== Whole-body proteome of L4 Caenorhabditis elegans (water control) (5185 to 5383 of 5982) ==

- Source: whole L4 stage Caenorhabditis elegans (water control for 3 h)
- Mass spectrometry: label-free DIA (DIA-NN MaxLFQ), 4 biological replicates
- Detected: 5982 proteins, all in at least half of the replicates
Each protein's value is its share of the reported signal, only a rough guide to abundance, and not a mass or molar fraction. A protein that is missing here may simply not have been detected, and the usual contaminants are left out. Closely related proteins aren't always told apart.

Y59H11AR.2a (Cation-transporting ATPase): 6.3 ppm; atg-16.2 (Autophagic-related protein 16.2): 6.3 ppm; C53A5.6a (RING-type domain-containing protein): 6.3 ppm, found in 3 of 4; tbcd-1 (Tubulin-specific chaperone D): 6.3 ppm; Y69H2.6 (UBC core domain-containing protein): 6.3 ppm; clr-1 (Receptor-type tyrosine-protein phosphatase): 6.3 ppm; epg-5 (Ectopic P granules protein 5): 6.3 ppm; clip-1 (CAP-Gly domain-containing linker protein 1 homolog): 6.3 ppm; dpff-1 (Zinc finger protein dpff-1): 6.3 ppm; D1043.1 (Integrator complex subunit 7): 6.3 ppm; C09D4.4a (DUF676 domain-containing protein): 6.2 ppm; F53C11.1a (CUB_2 domain-containing protein): 6.2 ppm; saeg-2 (Suppressor of activated egl-4 protein 2): 6.2 ppm, found in 3 of 4; Y39A1A.5a: 6.2 ppm; F28B4.2a: 6.2 ppm; F20D12.5 (LIM zinc-binding domain-containing protein): 6.2 ppm, found in 2 of 4; D2021.2a (Palmitoyltransferase): 6.2 ppm; C39E9.12 (SAP domain-containing protein): 6.2 ppm; Y39A3CR.1a (Gem-associated protein 2): 6.2 ppm; T19D7.1 (Neur_chan_LBD domain-containing protein): 6.2 ppm; mdt-10 (Mediator of RNA polymerase II transcription subunit 10): 6.2 ppm; W03A5.7 (J domain-containing protein): 6.2 ppm; ttyh-1 (Protein tweety homolog 1): 6.2 ppm, found in 3 of 4; C49C8.4 (Cytochrome P450 family): 6.2 ppm, found in 3 of 4; C11H1.4a (Peroxin-1): 6.2 ppm; ZC123.1: 6.2 ppm; Y6D1A.1: 6.2 ppm; lys-7 (Lysozyme-like protein 7): 6.2 ppm, found in 3 of 4.
Y54F10BM.1 (PPM-type phosphatase domain-containing protein): 6.2 ppm; C55A6.7: 6.2 ppm; rsf-1 (Ras association domain-containing protein 1 homolog): 6.2 ppm; kin-29 (Serine/threonine-protein kinase kin-29): 6.2 ppm; H06O01.2 (DNA helicase): 6.2 ppm; T27F2.2a (Rap-GAP domain-containing protein): 6.1 ppm; F13E9.1 (PX domain-containing protein): 6.1 ppm; arl-5 (ADP-ribosylation factor-like protein 5): 6.1 ppm; C05E7.2: 6.1 ppm; F43B10.1d (EF-hand domain-containing protein): 6.1 ppm; B0432.7a: 6.1 ppm; F53B1.2 (Sphingomyelin synthase-related 1): 6.1 ppm; T21C9.9: 6.1 ppm; C18E9.10a (Vesicle transport protein): 6.1 ppm, found in 3 of 4; C05D2.5: 6.1 ppm; K12H6.1: 6.1 ppm; pan-1 (P-granule-associated novel protein 1): 6.1 ppm, found in 3 of 4; tlf-1 (TATA box-binding protein-like 1): 6.1 ppm; F41B5.2 (Cytochrome P450 family): 6.1 ppm; Y105E8A.10a (Non-lysosomal glucosylceramidase): 6.1 ppm; T10B5.6: 6.1 ppm; Y41C4A.32 (WD_REPEATS_REGION domain-containing protein): 6.1 ppm; pdk-1 (3-phosphoinositide-dependent protein kinase 1): 6.1 ppm; W07A8.2a (Phospholipase A(2)): 6.1 ppm; T19C3.3 (Uncharacterized protein T19C3.3): 6.1 ppm, found in 3 of 4; pig-1 (Maternal embryonic leucine zipper kinase): 6.1 ppm; crld-1 (Protein disulfide isomerase crld-1): 6.1 ppm, found in 3 of 4; W02D3.10 (FANCI_HD2 domain-containing protein): 6.1 ppm, found in 2 of 4.
rnf-5 (E3 ubiquitin ligase rnf-5): 6 ppm; Y48G10A.2a: 6 ppm; F26A3.7 (Uncharacterized protein F26A3.7): 6 ppm; Y69A2AR.30a (HORMA domain-containing protein): 6 ppm; F59E12.11 (BLOC-1-related complex subunit 5): 6 ppm; F48E8.2: 6 ppm; VF11C1L.1a (1-phosphatidylinositol-3-phosphate 5-kinase): 6 ppm; ZC168.3a: 6 ppm, found in 3 of 4; F56C9.8: 6 ppm; T07H6.1a (COesterase domain-containing protein): 6 ppm; F18C5.10: 6 ppm; met-2 (Histone-lysine N-methyltransferase met-2): 6 ppm; F08B12.3a (Ion_trans_2 domain-containing protein): 6 ppm; F53C11.4a: 6 ppm; Y47H9C.8: 6 ppm; F46C5.6: 6 ppm; R07B7.1 (Chloride channel protein): 6 ppm; pac-1 (GTPase-activating protein pac-1): 6 ppm; F36D3.1: 5.9 ppm, found in 2 of 4; F45H7.2a (START domain-containing protein): 5.9 ppm, found in 3 of 4; F33H1.4: 5.9 ppm; K08E3.10: 5.9 ppm; lep-2 (E3 ubiquitin-protein ligase makorin): 5.9 ppm; F49E11.11 (SCP domain-containing protein): 5.9 ppm, found in 3 of 4; F20G2.1: 5.9 ppm, found in 3 of 4; H35B03.1: 5.9 ppm; K09B11.10 (MAM domain-containing protein): 5.9 ppm; Y39B6A.37: 5.9 ppm.
gei-13 (Gex-3-interacting protein 13): 5.9 ppm; Y113G7B.7 (F-box domain-containing protein): 5.9 ppm; K12H6.6a (TLC domain-containing protein): 5.9 ppm; Y106G6D.8 (Activin_recp domain-containing protein): 5.9 ppm; dpf-1 (Dipeptidyl peptidase family member 1): 5.9 ppm; Y105E8A.20a (Methionine--tRNA ligase, mitochondrial): 5.8 ppm, found in 3 of 4; kpc-1 (Furin-like protease kpc-1): 5.8 ppm, found in 3 of 4; Y18D10A.1: 5.8 ppm; K07B1.3: 5.8 ppm, found in 3 of 4; K08D10.2a (J domain-containing protein): 5.8 ppm, found in 3 of 4; Y110A7A.10: 5.8 ppm; W09D10.5a: 5.8 ppm; K08C9.4 (Col_cuticle_N domain-containing protein): 5.8 ppm; F33E11.3 (KLRAQ domain-containing protein): 5.8 ppm; Y54G2A.26a: 5.8 ppm, found in 3 of 4; gld-2 (Poly(A) RNA polymerase gld-2): 5.8 ppm; cyl-1 (Cyclin L homolog cyl-1): 5.8 ppm; pct-1 (Cyclin-dependent kinase 17): 5.8 ppm; Y32B12B.2a: 5.8 ppm; ubc-25 (Ubiquitin-conjugating enzyme E2 25): 5.8 ppm, found in 3 of 4; B0280.7 (Uncharacterized protein B0280.7): 5.8 ppm, found in 3 of 4; taf-1 (Transcription initiation factor TFIID subunit 1): 5.8 ppm; F46B6.5a (LisH domain-containing protein): 5.7 ppm; C05C12.3 (LSDAT_euk domain-containing protein): 5.7 ppm; C18H7.11: 5.7 ppm, found in 3 of 4; F41C3.8a: 5.7 ppm; F33H2.8a: 5.6 ppm; F41E6.5b (FMN hydroxy acid dehydrogenase domain-containing protein): 5.6 ppm.
pghm-1 (Probable peptidylglycine alpha-hydroxylating monooxygenase 1): 5.6 ppm, found in 3 of 4; F52D10.1: 5.6 ppm; F30A10.9 (PINc domain-containing protein): 5.6 ppm; gly-13 (Putative alpha-1,3-mannosyl-glycoprotein 2-beta-N-acetylglucosaminyltransferase): 5.6 ppm; ZC376.3 (COesterase domain-containing protein): 5.6 ppm, found in 3 of 4; Y71H2AM.12: 5.6 ppm, found in 3 of 4; spdl-1 (Spindly-like protein spdl-1): 5.6 ppm, found in 3 of 4; T05A12.3: 5.6 ppm; rgs-6 (Regulator of G-protein signaling rgs-6): 5.6 ppm; taf-4 (Transcription initiation factor TFIID subunit 4): 5.6 ppm; strd-1 (STE20-related kinase adapter protein strd-1): 5.6 ppm; Y50D4C.1a (WH1 domain-containing protein): 5.6 ppm; daf-2 (Insulin-like receptor): 5.5 ppm; T19D7.4 (RUN domain-containing protein): 5.5 ppm, found in 3 of 4; Y111B2A.14a (HUN domain-containing protein): 5.5 ppm; pot-2 (Protection of telomeres homolog 2): 5.5 ppm; F36D4.5 (Desumoylating isopeptidase 1 homolog): 5.5 ppm; T21E3.3: 5.5 ppm; K05F1.3 (Probable acyl-CoA dehydrogenase): 5.5 ppm, found in 2 of 4; dpy-27 (Chromosome condensation protein dpy-27): 5.5 ppm; T13F2.3a: 5.5 ppm; gap-2 (Ras GTPase-activating protein gap-2): 5.5 ppm; atf-7 (Transcription factor atf-7): 5.5 ppm; C44B7.6a (Aa_trans domain-containing protein): 5.5 ppm, found in 3 of 4; F09A5.4a: 5.5 ppm; F39G3.7 (AAA domain-containing protein): 5.5 ppm; daf-4 (Cell surface receptor daf-4): 5.4 ppm; nurf-1 (Nucleosome-remodeling factor subunit NURF301-like): 5.4 ppm.
F10G7.9a (C3H1-type domain-containing protein): 5.4 ppm; C46H11.8: 5.4 ppm; F52B5.3: 5.4 ppm; rsa-2 (Regulator of spindle assembly protein 2): 5.4 ppm, found in 3 of 4; nfki-1 (ANK repeat-containing protein nipk-1): 5.4 ppm; T03F1.9: 5.4 ppm; nhr-8 (Nuclear hormone receptor family member nhr-8): 5.4 ppm; Y51F10.11: 5.4 ppm; blos-1 (Biogenesis of lysosome-related organelles complex 1 subunit 1): 5.4 ppm, found in 3 of 4; W05H7.4b (C3H1-type domain-containing protein): 5.4 ppm; Y73B6A.4 (EST1_DNA_bind domain-containing protein): 5.4 ppm; sqv-5 (Chondroitin sulfate synthase sqv-5): 5.4 ppm, found in 3 of 4; Y53F4B.42 (tRNA N(3)-methylcytidine methyltransferase): 5.4 ppm; aph-1 (Gamma-secretase subunit aph-1): 5.4 ppm, found in 2 of 4; F21D5.6 (RNase_H2-Ydr279 domain-containing protein): 5.4 ppm; T04B2.3a: 5.4 ppm, found in 2 of 4; Y34B4A.2: 5.4 ppm, found in 3 of 4; pqe-1 (Putative RNA exonuclease pqe-1): 5.3 ppm; C44C8.1: 5.3 ppm, found in 3 of 4; W08G11.1: 5.3 ppm, found in 3 of 4; mdt-28 (Coiled-coil domain-containing protein mdt-28): 5.3 ppm, found in 2 of 4; R11D1.10a (FYVE-type domain-containing protein): 5.3 ppm; W05B10.2 (C3H1-type domain-containing protein): 5.3 ppm; lin-9 (Protein lin-9): 5.3 ppm; T22B7.3: 5.3 ppm; prx-19 (Putative peroxisomal biogenesis factor 19): 5.3 ppm; C34F11.9a: 5.3 ppm; cpb-1 (Cytoplasmic polyadenylation element-binding protein 1): 5.3 ppm.
mxl-1 (Max-like protein 1): 5.3 ppm; F47C12.4 (C-type lectin domain-containing protein): 5.3 ppm, found in 3 of 4; T25G12.6: 5.3 ppm; F32H2.10: 5.2 ppm, found in 3 of 4; M01F1.9: 5.2 ppm; F47B10.5: 5.2 ppm, found in 3 of 4; rig-4 (Protein sidekick homolog): 5.2 ppm; F10E9.3 (Uncharacterized protein F10E9.3): 5.2 ppm; ZC328.3a (VASt domain-containing protein): 5.2 ppm; bath-40 (BTB and MATH domain-containing protein 40): 5.2 ppm; ZK418.5 (Transmembrane protein 147): 5.2 ppm; Y66D12A.5: 5.2 ppm, found in 3 of 4; arrd-17 (Arrestin domain-containing protein 17): 5.2 ppm, found in 2 of 4; C24G6.1: 5.2 ppm; C33D9.1b: 5.2 ppm; gld-4 (Poly(A) RNA polymerase gld-4): 5.2 ppm; taf-2 (Transcription initiation factor TFIID subunit 2): 5.2 ppm; smp-1 (Semaphorin-1A): 5.1 ppm; C46H11.9: 5.1 ppm; F46H5.8 (Beta-lactamase domain-containing protein): 5.1 ppm; C04E6.11: 5.1 ppm, found in 3 of 4; F25E5.1: 5.1 ppm; C34B7.2 (SAC domain-containing protein): 5.1 ppm; F13E6.5 (acidPPc domain-containing protein): 5.1 ppm; unc-51 (Serine/threonine-protein kinase unc-51): 5.1 ppm, found in 3 of 4; H20J18.1a: 5.1 ppm; C32E12.4: 5.1 ppm; T23B12.7 (J domain-containing protein): 5.1 ppm.
dom-3 (Decapping nuclease dom-3): 5.1 ppm; Y51H7C.5 (Fe2OG dioxygenase domain-containing protein): 5.1 ppm; edg-1 (Protein edg-1): 5.1 ppm.